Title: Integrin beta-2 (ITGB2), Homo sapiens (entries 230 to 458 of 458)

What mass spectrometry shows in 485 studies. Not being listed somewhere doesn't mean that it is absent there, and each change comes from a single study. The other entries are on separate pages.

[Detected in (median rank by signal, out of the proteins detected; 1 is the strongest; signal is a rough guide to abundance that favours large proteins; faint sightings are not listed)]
  adrenal gland; rank 2800 of 6900 (2 studies, 2700 to 3000)
  prostate cancer organoids; rank 2900 of 7100 (1 study)
  tear fluid; rank 2000 of 3100 (3 studies, 1400 to 2100)
  cerebral cortex; rank 2800 of 6100 (2 studies, 2700 to 3000)
  brainstem; rank 2300 of 4000 (1 study)
  muscle-tendon tissue; rank 2000 of 3000 (1 study)
  RS4;11 cells; rank 2800 of 5800 (1 study)
  exocrine pancreas; rank 2800 of 5800 (2 studies, 2300 to 3300)
  SEM cells; rank 3400 of 8100 (1 study)
  right atrium; rank 2700 of 5200 (2 studies, 2600 to 2800)
  hippocampus; rank 2400 of 4200 (3 studies, 490 to 2600)
  LP-1 cells; rank 3400 of 8100 (1 study)
  heart left ventricle; rank 3200 of 6800 (2 studies, 3100 to 3300)
  medulloblastoma tumor; rank 3600 of 8300 (1 study)
  Huh7 xenograft tumor (Homo sapiens with Mus musculus); rank 2700 of 4400 (1 study)
  substantia nigra; rank 3000 of 5200 (1 study)
  PEO1 cells; rank 3300 of 6300 (1 study)
  mesenchymal stem cells; rank 3600 of 7500 (1 study)
  MDA-MB-231 cells; rank 3600 of 7700 (5 studies, 2900 to 5500)
  JeKo-1 cells; rank 3200 of 5500 (1 study)
  kidney; rank 2700 of 3900 (5 studies, 94 to 3600)
  left ventricle; rank 3300 of 5600 (2 studies, 3000 to 3500)
  HSMM-C3 cells; rank 2800 of 4100 (1 study)
  medulloblastoma; rank 3900 of 7700 (2 studies, 3500 to 4200)
  intestinal epithelial cell monolayers; rank 3300 of 5500 (1 study)
  perirhinal cortex; rank 3100 of 4900 (1 study)
  low-grade serous ovarian carcinoma cell lines; rank 3300 of 5500 (1 study)
  Ewing sarcoma xenograft tumors (Homo sapiens with Mus musculus); rank 3400 of 5600 (1 study)
  SUM159PT cells; rank 3600 of 5600 (1 study)
  dermal fibroblasts; rank 3600 of 5700 (1 study)
  bone marrow mesenchymal stromal cells; rank 3700 of 5800 (1 study)
  Merkel cell carcinoma xenograft tumor (Homo sapiens with Mus musculus); rank 5000 of 11000 (1 study)
  colon organoids; rank 4000 of 6800 (1 study)
  BT-474 cells; rank 3700 of 5600 (1 study)
  left atrium; rank 3600 of 5300 (1 study)
  transplanted colon organoids; rank 4000 of 6700 (1 study)
  HUVEC; rank 3900 of 6000 (1 study)
  pancreatic neuroendocrine neoplasm; rank 4200 of 7000 (1 study)
  SK-BR-3 cells; rank 3800 of 5600 (1 study)
  iPSC-derived endothelial cells; rank 4100 of 6700 (1 study)
  K562 cells; rank 4500 of 7700 (2 studies, 4100 to 4800)
  OV81.2 cells; rank 4400 of 7200 (1 study)
  MCF10A cells; rank 4400 of 7200 (3 studies, 3900 to 6500)
  lymphoma cell lines; rank 5000 of 9100 (1 study)
  granulosa cells; rank 4000 of 5700 (1 study)
  NCI-H929 cells; rank 4900 of 8500 (1 study)
  kidney tubulointerstitium; rank 4400 of 6800 (1 study)
  jejunal mucosa; rank 4300 of 6400 (1 study)
  OVCAR-3 cells; rank 4700 of 7300 (1 study)
  PC-3 cells; rank 5400 of 9000 (1 study)
  HepG2 cells; rank 5200 of 8200 (3 studies, 3200 to 5500)
  MDA-MB-468 cells; rank 5200 of 8200 (2 studies, 3600 to 6800)
  prefrontal cortex; rank 5400 of 8500 (1 study)
  HT-1080 cells; rank 5700 of 8900 (1 study)
  OCI-Ly1 cells; rank 5500 of 7900 (1 study)

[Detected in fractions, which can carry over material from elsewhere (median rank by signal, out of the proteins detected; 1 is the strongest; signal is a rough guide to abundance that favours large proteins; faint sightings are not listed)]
  monocyte-derived macrophages, cell surface; rank 5 of 890 (1 study)
  monocytes, cell surface; rank 4 of 500 (1 study)
  CD14+ monocytes, cell surface; rank 4 of 500 (1 study)
  MOLM-14 cells, extracellular vesicles; rank 19 of 2800 (1 study)
  natural killer cells, extracellular vesicles; rank 12 of 700 (1 study)
  PLB-985 cells, extracellular vesicles (Homo sapiens with Aspergillus fumigatus); rank 18 of 1500 (1 study)
  PLB-985 cells, extracellular vesicles; rank 18 of 1500 (1 study)
  THP-1 cells, cell surface; rank 11 of 540 (1 study)
  B cells, cell surface; rank 13 of 380 (1 study)
  CD4+ T cells, cell surface; rank 15 of 420 (1 study)
  B cells, cell surface (Homo sapiens with Human gammaherpesvirus 4); rank 16 of 410 (1 study)
  EBV B lymphoblastoid cells, cell surface; rank 42 of 2700 (1 study)
  SEM cells, cell surface; rank 42 of 2400 (1 study)
  primary NK cells, extracellular vesicles; rank 39 of 1700 (1 study)
  regulatory T cells, extracellular vesicles; rank 28 of 840 (1 study)
  CD138+ myeloma plasma cells, cell surface; rank 22 of 510 (1 study)
  KOPN-8 cells, cell surface; rank 54 of 2100 (1 study)
  THP-1 macrophages, lipid droplets; rank 49 of 1600 (1 study)
  CD4+ T cells, extracellular vesicles; rank 44 of 1000 (1 study)
  BV-173 cells, cell surface; rank 72 of 2500 (1 study)
  CD8+ T cells, extracellular vesicles; rank 35 of 580 (1 study)
  MOLM-13 cells, mitochondria; rank 80 of 2100 (1 study)
  saliva, extracellular vesicles; rank 56 of 900 (2 studies, 23 to 88)
  appendix, lysosome-enriched fraction; rank 110 of 2100 (1 study)
  plasma cells, cell surface; rank 150 of 3500 (1 study)
  BJAB cells, cell surface; rank 100 of 940 (1 study)
  TOM-1 cells, cell surface; rank 170 of 2300 (1 study)
  HL-60 cells, SMA-resistant membranes; rank 140 of 1400 (1 study)
  carotid atherosclerotic plaque, extracellular vesicles; rank 120 of 980 (2 studies, 110 to 140)
  T cells, extracellular vesicles; rank 100 of 560 (1 study)
  circulating angiogenic cells, culture medium; rank 150 of 1100 (1 study)
  monocyte-derived macrophages, culture medium; rank 130 of 930 (1 study)
  blood plasma, depleted of abundant proteins; rank 190 of 1600 (3 studies, 180 to 480)
  bronchoalveolar lavage fluid, depleted of abundant proteins; rank 200 of 1700 (1 study)
  lung, extracellular vesicles; rank 210 of 1800 (1 study)
  KG-1a cells, SMA-resistant membranes; rank 250 of 2700 (1 study)
  B-ALL cell lines, cell surface; rank 140 of 750 (1 study)
  ARH-77 cells, cell surface; rank 260 of 2500 (1 study)
  neutrophils, cytosol; rank 110 of 450 (1 study)
  bone marrow, extracellular vesicles; rank 170 of 950 (1 study)
  white matter, extracellular vesicles; rank 320 of 3500 (1 study)
  BEL-1 cells, cell surface; rank 270 of 2300 (1 study)
  P493-6 cells, membranes; rank 290 of 2700 (1 study)
  metastatic melanoma tissue, extracellular vesicles; rank 450 of 6000 (1 study)
  neutrophils, neutrophil extracellular traps; rank 150 of 640 (1 study)
  aortic valve, extracellular vesicles; rank 180 of 900 (1 study)
  glioblastoma cells, mitochondria-associated membranes; rank 670 of 7500 (1 study)
  wound fluid, peptide fraction (<30 kDa filtrate); rank 230 of 840 (1 study)
  hemodialysis filter membrane eluate, eluate; rank 260 of 1000 (1 study)
  brain, extracellular vesicles; rank 420 of 2400 (2 studies, 200 to 640)
  REH cells, cell surface; rank 430 of 2300 (1 study)
  ascites, extracellular vesicles; rank 360 of 1500 (1 study)
  lung, soluble fraction; rank 560 of 2300 (1 study)
  hippocampus, RIPA buffer extract; rank 770 of 4200 (1 study)
  Jurkat cells, extracellular vesicles; rank 840 of 4100 (2 studies, 620 to 1000)
  SUP-B15 cells, cell surface; rank 670 of 2300 (1 study)
  hippocampus, lysis buffer extract; rank 1100 of 4300 (1 study)

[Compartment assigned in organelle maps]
  endoplasmic reticulum (UniProt gives cell membrane and membrane raft); THP-1 cells

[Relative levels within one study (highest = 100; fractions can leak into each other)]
  haematopoietic and lymphoid cancer cell lines 100, biliary tract cancer cell lines 41, bone cancer cell lines 26, upper aerodigestive tract cancer cell lines 24, down to thyroid cancer cells 8
  HCC1569 cells 100, HCC1954 cells 73, HCC1187 cells 46, HCC1937 cells 36, down to LCC2 cells 18
  HCC1143 cells 100, MDA-MB-157 cells 32, HCC38 cells 19, SUM149PT cells 17, down to T47D cells 10
  SEM cells cell surface 100, EBV B lymphoblastoid cells cell surface 73, KOPN-8 cells cell surface 51, BV-173 cells cell surface 35, down to RS4;11 cells cell surface 1
  Mono-Mac-6 cells 100, MM6 cells 83, MOLM-13 cells 67, THP-1 cells 61, down to HEL92.1.7 cells 1
  TALL-104 cells 100, ALL-SIL cells 42, CCRF-HSB-2 cells 41, Kasumi-10 cells 34, down to MHH-CALL-3 cells 6
  stromal vascular fraction 100, white adipose tissue 18, adipocytes 16
  Jurkat cells 100, LPS141 cells 15
  Jurkat cells 100, LNCaP cells 1, HepG2 cells 1, U2OS cells 1, down to GAMG cells 1
  NOMO-1 cells 100, K562 cells 1
  fractions of MDA-MB-231 cells: motile vesicles 100, large extracellular vesicles 55, blebbisomes 34, small extracellular vesicles 32

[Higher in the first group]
  myelomeningocele vs healthy fetuses — amniotic fluid supernatant from human fetal pregnancies — 1.7x (n=18)
  Alzheimer's disease vs age-matched controls — angular gyrus of human brain, sarkosyl-insoluble fraction — 2.1x (n=44)
  Crohn's disease affected area vs control — ascending colon biopsies from pediatric patients — 11x (n=32)
  ulcerative colitis affected area vs control — ascending colon biopsies from pediatric patients — 7.4x (n=30)
  Crohn's disease affected area vs non-affected area — ascending colon biopsies from pediatric patients — 3.9x (n=32)
  EBV infection (7 days) vs uninfected — primary B cells isolated from human peripheral blood and cultured — 1.3x (n=3)
  24 h after induction vs uninduced, both DMSO vehicle — chromatin fraction of human BLaER1 cells — 15x (n=3)
  7 days storage vs immediate processing, citrate tube — large extracellular vesicles isolated from blood plasma of healthy adults — 7x (n=3)
  c9+FTLD-TDP vs healthy control — brain tissue from human donors — 1.9x (n=10)
  triple-negative breast tumor vs matched adjacent non-tumor tissue — surgically resected breast tissue from patients with triple-negative breast cancer — 1.7x (n=9)
  3D culture vs 2D culture — human C3A hepatocellular carcinoma cells — 2.4x (n=3)
  hESC-macrophage engraftment vs no macrophages, day 3 — engineered cardiac microtissues from human embryonic stem cell-derived cardiomyocytes and fibroblasts — 2.1x (n=7)
  complicated lesion vs healthy artery — human carotid artery tissue — quantified only in Complicated lesion (n=5)
  complicated lesion vs atheromatous plaque — human carotid artery tissue — quantified only in Complicated lesion (n=5)
  TWS119 (7 µmol/L) vs DMSO — chronically stimulated human primary CD8+ T cells expanded in culture — 1.6x (n=3)
  primary colorectal cancer tumour vs normal colon tissue — formalin-fixed paraffin-embedded tissue from colorectal cancer patients — 2.5x (n=16)
  inflamed Crohn's disease vs non-IBD control — colon mucosa from surgical resections of humans — 2.6x (n=8)
  differentiated cells vs stem cells — differentiated epithelial cells of human colon organoids grown in vitro vs stem cells of human colon organoids grown in vitro — 1.6x (n=3)
  colorectal cancer vs adenoma — colorectal carcinoma tissue vs colorectal adenoma tissue — 2x (n=30)
  colorectal adenocarcinoma vs matched benign colonic mucosa — colorectal adenocarcinoma tissue of colorectal cancer patients vs colonic mucosa of colorectal cancer patients — 4.8x (n=15)
  Torin plus ATR inhibitor vs Torin alone — cultured human cells (FamC set) — 1.4x (n=4)
  STM METTL3 inhibitor vs DMSO — cultured human cells — 1.5x (n=4)
  14 days on 2D polystyrene vs day 0 — CD34-positive hematopoietic stem cells from mobilized peripheral blood of healthy donors, expanded in vitro — 2.3x (n=4)
  14 days on 3D PDMS scaffolds vs day 0 — CD34-positive hematopoietic stem cells from mobilized peripheral blood of healthy donors, expanded in vitro — 2.6x (n=4)
  venetoclax-azacitidine resistant subline vs parental — human HL-60 acute myeloid leukemia cells — 2.4x (n=4)
  ATRA (10 µM, 72 h) vs no ATRA, wild type — human HL-60 cells — 18x (n=2)
  sodium butyrate (0.5 mM, 5 days) vs undifferentiated — human HL-60 clone 15 cells — 1.9x (n=4)
  sodium butyrate plus IL-5 (5 days) vs undifferentiated — human HL-60 clone 15 cells — 2x (n=4)
  NCGC-6782 (1 µM, 24 h) vs DMSO — human HT-1080 cells — 4.9x (n=4)
  PSTK knockout vs wild type, both treated with BSO — human HT-1080 cells — 3.3x (n=5)
  ulcer edge vs paired non-involved tissue — ileal biopsies from patients with Crohn's disease — 1.9x (n=8)
  aneurysm tissue without thrombus vs control aorta — infrarenal abdominal aorta tissue from human adults — 9.3x (n=5)
  Crohn's disease vs healthy control — intestinal biopsies (ileum or colon) from newly diagnosed, treatment-naive patients and healthy controls — 3.6x (n=67)
  lymphocyte-rich hepatocellular carcinoma vs adjacent normal tissue — formalin-fixed paraffin-embedded liver tissue from patients with hepatocellular carcinoma — 2.9x (n=13)
  severe alcohol-related hepatitis vs healthy liver — RIPA-soluble protein fraction of human liver tissue — 5.4x (n=11)
  severe alcohol-related hepatitis vs alcohol-related cirrhosis — RIPA-soluble protein fraction of human liver tissue — 5.8x (n=12)
  autoimmune hepatitis vs metabolic dysfunction-associated steatotic liver disease — liver tissue of adults — 1.6x (n=15)
  classical Hodgkin lymphoma cells vs germinal centre B cells — laser-microdissected cells from FFPE lymph node tissue of a patient with composite lymphoma — 3.2x (n=4, technical repeats)
  classical Hodgkin lymphoma cells vs small lymphocytic lymphoma cells — laser-microdissected cells from FFPE lymph node tissue of a patient with composite lymphoma — 2.4x (n=4, technical repeats)
  TGF-β1 (10 days) vs untreated — human MCF10A cells — 1.3x (n=2)
  palbociclib (7 days) vs DMSO, in serum-containing medium — human MDA-MB-231 breast cancer cells — 1.9x (n=2)
  palbociclib (7 days) vs DMSO, serum-free medium for the last 24 h — human MDA-MB-231 breast cancer cells — 1.8x (n=3)
  wild-type COX4I1 cDNA vs empty vector — mitochondria isolated from COX4I1-knockout human MOLM-13 leukemia cells — 1.7x (n=3)
  DOT1L inhibitor plus EZH2 inhibitor vs DMSO — human OCI-Ly18 diffuse large B cell lymphoma cells — 1.9x (n=4)
  EZH2 inhibitor vs DMSO — human OCI-Ly8 diffuse large B cell lymphoma cells — 1.6x (n=4)
  DOT1L inhibitor plus EZH2 inhibitor vs DMSO — human OCI-Ly8 diffuse large B cell lymphoma cells — 1.7x (n=4)
  pancreatic ductal adenocarcinoma vs normal — formalin-fixed paraffin-embedded pancreas tissue from people — 7.8x (n=9)
  PC3 prostate cancer cells vs benign RWPE-1 cells, both in MEM — human PC3 prostate cancer cells vs human RWPE-1 benign prostate epithelial cells — quantified only in PC3 (n=3)
  2 days after wounding vs 1 day after wounding — full-thickness skin biopsies from leg wounds of healthy older adults — 3x (n=14)
  7 days after wounding vs 1 day after wounding — full-thickness skin biopsies from leg wounds of healthy older adults — 2.2x (n=14)
  PMA (24 h) vs untreated — human wild-type THP-1 cells — 1.6x (n=4)
  PMA (24 h) vs untreated, in CAPN2 knockout cells — human CAPN2-knockout THP-1 cells — 1.6x (n=4)
  PMA-differentiated M0 macrophages vs undifferentiated THP-1 monocytes — PMA-differentiated human THP-1 macrophages vs human THP-1 cells — 4.8x (n=3)
  prostratin vs untreated — human U1 promonocytic cells latently infected with HIV-1 — 2.4x (n=3)
  prostratin vs untreated — human U937 promonocytic cells — 1.7x (n=3)
  reconditioning with whole blood vs decellularized — tissue-engineered human veins — 2.1x (n=15)

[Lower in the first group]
  ML-792 (SUMOi) vs DMSO, 24 h after induction — chromatin fraction of human BLaER1 cells — 2.1x (n=3)
  leukocyte adhesion deficiency vs healthy — purified blood neutrophil granulocytes from humans — 120x (n=3)
  AML1-ETO-positive vs AML1-ETO-negative AML — CD34+ bone marrow cells from adults with acute myeloid leukemia — 6.3x (n=4)
  eosinophilic esophagitis vs healthy control — esophageal epithelial biopsies from adults — 1.8x (n=10)
  doxycycline-induced EWSR1-FLI1 knockdown vs untreated — human EW-7 Ewing sarcoma cells with doxycycline-inducible EWSR1-FLI1 shRNA — 2.5x (n=3)
  neoplastic parenchyma vs histologically healthy acinar parenchyma — microdissected parenchymal regions of pancreas from pancreatic ductal adenocarcinoma patients — 2x (n=9)
  gefitinib-resistant HCC827/GR vs parental HCC827 — human HCC827 lung adenocarcinoma cells — 1.7x (n=3)
  IFNγ plus LPS (48 h) vs untreated — macrophages differentiated from human induced pluripotent stem cells — 2.5x (n=3)
  IFNγ plus LPS vs IL-4 (48 h) — macrophages differentiated from human induced pluripotent stem cells — 2.3x (n=3)
  basal-out suspension culture vs Matrigel culture, both in differentiation medium for 6 days — human jejunal enteroids derived from adult stem cells — quantified only in Matrigel enteroids (n=4)
  RNF19B activation vs non-targeting control, both after CTL019 CAR-T cells — human JeKo-1 mantle cell lymphoma cells with CRISPR activation — 3.5x (n=3)
  imatinib-resistant ImR vs parental K562, both drug-free — human K562 chronic myeloid leukemia cells and their imatinib-resistant derivative ImR — 1.9x (n=4)
  hepatocellular carcinoma vs intrahepatic cholangiocarcinoma on normal liver — fresh-frozen tumour tissue from patients with liver or bile duct cancers — 3.2x (n=6)
  interferon gamma (M1 polarisation) vs M-CSF-only control — surface proteins of human monocyte-derived macrophages differentiated in culture from CD14+ blood monocytes — 2.4x (n=2)
  M1 polarization (LPS + IFN-gamma) vs M2 polarization (IL-4 + IL-13) — in vitro polarized macrophages derived from blood monocytes of healthy donors — 1.6x (n=3)
  day 10 vs day 1 of differentiation, without IGF1 — primary human myotubes differentiated in culture from skeletal muscle myoblasts in serum-free medium — 3.5x (n=4)
  10 µM TCBPS vs DMSO (4 days) — in vitro differentiated human SGBS adipocytes — 1.8x (n=4)
  synovial sarcoma vs undifferentiated pleomorphic sarcoma — formalin-fixed paraffin-embedded soft tissue sarcoma tumours from patients — 2.1x (n=8)
  chronic vs acute stimulation at day 6 — in vitro stimulated primary human T cells — 2.3x (n=3)
  chronic vs acute stimulation at day 8 — in vitro stimulated primary human T cells — 2.2x (n=3)
  OPE mixture 1:20,000 vs vehicle — human THP-1 macrophages — 1.3x (n=3)
  TBXT-inhibiting DARPin D4 vs control DARPin E3_5, both with non-targeting sgRNA — human UM-Chor1 chordoma cells expressing Cas9 — 1.6x (n=3)
  TBXT-inhibiting DARPin D4 vs control DARPin E3_5, both with IGFBP3 knockout — human UM-Chor1 chordoma cells expressing Cas9 — 1.8x (n=3)

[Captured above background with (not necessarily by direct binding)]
  AMANZI G RNA pull-down vs sense control RNA pull-down — RNA pull-downs from nuclear extract of human cultured cells — quantified only in AMANZI G (n=3)
  probe OXS008450 (5 uM) pull-down vs DMSO vehicle — photo-affinity probe pull-downs from human HL-60 cells — quantified only in Probe (n=3)
  Kv1.3-TurboID fusion pull-down vs non-TurboID control pull-down — streptavidin pull-downs of biotinylated proteins from human Jurkat T cells — quantified only in Kv1.3-TurboID (n=3)
  BLK-miniTurbo pull-down vs GFP-miniTurbo, both DMSO — streptavidin pull-downs of miniTurbo proximity labelling in human KBM7 cells — 2.2x (n=3)
  APH1A-miniTurbo pull-down vs GFP-miniTurbo, both DMSO — streptavidin pull-downs of miniTurbo proximity labelling in human KBM7 cells — 4.6x (n=3)
  galectin-9 IP vs isotype IgG IP — anti-galectin-9 immunoprecipitates from human monocyte-derived dendritic cells vs anti-IgG isotype control immunoprecipitates from human monocyte-derived dendritic cells — 5.9x (n=3)
  surface biotinylation pull-down vs non-biotinylated control — KMT2A-rearranged B-cell precursor acute lymphoblastic leukemia patient-derived xenograft cells isolated from spleens of NSG mice — quantified only in Biotinylated (n=11)
  PP-2 probe (5 µM) vs null probe (20 µM) — biotin-azide Neutravidin pull-downs of photo-crosslinked probe-labelled proteins from human SJSA-1 cells — 2.3x (n=4)
  OB-b3 probe vs parent compound OB-b alone — streptavidin-type (NeutrAvidin) enrichment of probe-labelled proteins from human SJSA-1 cells — quantified only in probe (n=4)
  probe PP-2 vs parent compound without probe — biotin-neutravidin enrichments of photo-crosslinked, clicked proteins from human SJSA-1 osteosarcoma cells — quantified only in probe (n=4)

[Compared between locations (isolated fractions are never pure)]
  adipocyte-fraction EVs vs stromal vascular fraction EVs — Homo sapiens extracellular vesicles — 2.4x lower (n=11)
  primary adipocytes vs stromal vascular fraction — Homo sapiens — 6.2x lower (n=7)
  density fraction 8 vs fraction 1 — extracellular vesicles isolated by density gradient from postmortem brain tissue of individuals with Alzheimer's disease — 2x lower (n=5)
  immune-enriched vs tumor-enriched cellular neighborhood — archival FFPE triple-negative breast cancer tissue, laser-microdissected cellular neighborhoods — 15x higher (n=4)
  membrane/organelle fraction vs cytosol, resting cells — Homo sapiens CD4+ T cells — 2.8x higher (n=3)
  CD8+ T cells vs B cells — Homo sapiens — 5x higher (n=4)
  FOXJ1-positive vs FOXJ1-negative epithelium — laser-microdissected epithelial cells from human fallopian tube lesions and high-grade serous carcinoma — 2.5x lower (n=25)
  fibroblastic focus vs adjacent alveoli — Homo sapiens — 1.9x lower (n=6)
  100,000 g pellet vs 10,000 g pellet — extracellular vesicles from conditioned medium of human Jurkat cells — 1.6x higher (n=3)
  low-density vs normal-density neutrophils, both from G-CSF-treated donors — Homo sapiens — 3.1x lower (n=6)
  low-density vs normal-density neutrophils, both after surgery — Homo sapiens — 2.2x lower (n=4)
  MoVes vs small EVs — extracellular vesicles from human MDA-MB-231 breast cancer cells — 3.3x higher (n=3)
  monocytes vs CD8+ T cells — Homo sapiens — 5.2x higher (n=4)
  stroma vs tumor epithelium — Homo sapiens — 1.8x higher (n=15)
  RS4;11 B-ALL cells vs EBV B lymphoblastoid cells — Homo sapiens cell surface — 70x lower (n=3)
  whole adipose tissue vs stromal vascular fraction — Homo sapiens — 5.2x lower (n=7)